# Rattus norvegicus RNA-binding protein 3 (Rbm3)

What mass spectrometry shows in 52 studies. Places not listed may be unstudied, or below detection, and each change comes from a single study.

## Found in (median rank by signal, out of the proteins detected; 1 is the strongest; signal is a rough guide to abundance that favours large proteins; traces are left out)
RCS cells | rank 140 of 3400 (1 study)
ovary | rank 170 of 2400 (1 study)
INS-1E cells | rank 360 of 10000 (1 study)
cardiac fibroblasts | rank 200 of 2800 (1 study)
cultured neuronal cells | rank 500 of 6300 (1 study)
INS-1 cells | rank 510 of 5000 (1 study)
bone marrow mesenchymal stromal cells | rank 620 of 7300 (1 study)
astrocytes | rank 400 of 2200 (2 studies, 350 to 440)
cardiomyocytes | rank 540 of 4000 (3 studies, 400 to 2200)
PC12 cells | rank 590 of 3600 (3 studies, 470 to 740)
thymus | rank 630 of 3800 (1 study)
testis | rank 620 of 3000 (4 studies, 290 to 1200)
C6 cells | rank 430 of 1300 (1 study)
skeletal muscle | rank 720 of 3400 (1 study)
lung | rank 990 of 5100 (3 studies, 720 to 1700)
primitive heart tube | rank 1300 of 7100 (1 study)
heart primordium | rank 1500 of 7200 (1 study)
kidney | rank 1200 of 5100 (3 studies, 1200 to 1700)
INS-1 832/13 cells | rank 990 of 3200 (1 study)
spleen | rank 960 of 2600 (1 study)
prostate | rank 1200 of 3900 (1 study)
cerebrospinal fluid | rank 630 of 990 (1 study)
atrial cardiomyocytes | rank 1700 of 4400 (1 study)
cortical neurons | rank 1700 of 4700 (1 study)
NR8383 cells | rank 2100 of 6000 (1 study)
cerebellum molecular layer | rank 2000 of 5100 (1 study)
colon | rank 1300 of 1800 (1 study)
glomerulus | rank 2300 of 6200 (1 study)
R28 cells | rank 1900 of 4200 (1 study)
cerebral cortex | rank 2100 of 3900 (1 study)
brain | rank 2100 of 3600 (4 studies, 1800 to 2300)
cerebellar white matter | rank 2500 of 4900 (1 study)
heart | rank 2700 of 5400 (4 studies, 1100 to 4200)
submandibular gland | rank 2500 of 4700 (1 study)
kidney tubules | rank 3000 of 5900 (1 study)
medial amygdala | rank 2700 of 4500 (1 study)
right atrium | rank 3100 of 5700 (1 study)
hippocampus | rank 3300 of 6400 (2 studies, 2700 to 3900)
right ventricle | rank 3100 of 5300 (1 study)
left atrium | rank 3300 of 5600 (1 study)
left ventricle | rank 3400 of 5400 (1 study)
spinal cord | rank 3900 of 6000 (2 studies, 3100 to 4600)
neurointermediate lobe of pituitary | rank 4500 of 7000 (1 study)

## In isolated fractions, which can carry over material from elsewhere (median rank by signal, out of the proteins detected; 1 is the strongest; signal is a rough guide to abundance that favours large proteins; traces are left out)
INS-1E cells, nucleus | rank 120 of 9300 (1 study)
INS-1E cells, membranes | rank 330 of 9300 (1 study)
cultured neuronal cells, culture medium | rank 450 of 2900 (1 study)
PC12 cells, culture medium | rank 480 of 1900 (1 study)
INS-1E cells, cytoplasm | rank 910 of 6800 (1 study)
L6 myoblasts, membranes | rank 1000 of 6200 (1 study)
liver, microsomes | rank 1200 of 5400 (1 study)

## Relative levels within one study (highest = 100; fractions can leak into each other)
spleen 100, testis 81, lung 34, heart 16, down to brain 7
testis 100, skeletal muscle 41, lung 38, kidney 26
fractions of INS-1E cells: nucleus 100, membranes 22, whole 22, cytoplasm 10

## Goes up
MCAO with 7 days reperfusion vs sham [right cerebral cortex of adult rats]: 2-fold (n=4)
24 h after oleic acid vs before treatment [lung tissue of rats]: 1.6-fold (n=3)
Tbx18 transduction vs GFP transduction [neonatal rat ventricular myocytes in culture]: 1.6-fold (n=5)

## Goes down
1 day of differentiation vs undifferentiated myoblasts [membrane-enriched fraction of rat L6 myoblast cell line differentiated into myotubes]: 1.7-fold (n=3)
3 days of differentiation vs undifferentiated myoblasts [membrane-enriched fraction of rat L6 myoblast cell line differentiated into myotubes]: 2.6-fold (n=3)
7-day myotubes vs undifferentiated myoblasts [membrane-enriched fraction of rat L6 myoblast cell line differentiated into myotubes]: 3.4-fold (n=3)
Torin1 vs untreated, wild type [rat RCS chondrosarcoma cells]: 1.5-fold (n=4)

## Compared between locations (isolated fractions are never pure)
cardiac fibroblasts vs cardiomyocytes [Rattus norvegicus]: 2.6-fold higher (n=3)
cytoplasm vs total lysate [Rattus norvegicus INS-1E cells]: 2.9-fold lower (n=3)
nucleus vs total lysate [Rattus norvegicus INS-1E cells]: 4.3-fold higher (n=3)
testis vs liver, both fresh frozen [Rattus norvegicus]: quantified only in testis frozen (n=4)
testis vs kidney [Rattus norvegicus]: 4-fold higher (n=4)

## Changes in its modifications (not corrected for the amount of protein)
S137 phosphorylation (Q925G0): hyperosmotic stress vs untreated [differentiated rat L6 myotubes]: 2.1-fold higher (n=3)
S145 phosphorylation (Q925G0): aripiprazole vs untreated [differentiated rat L6 myotubes]: 1.6-fold higher (n=4)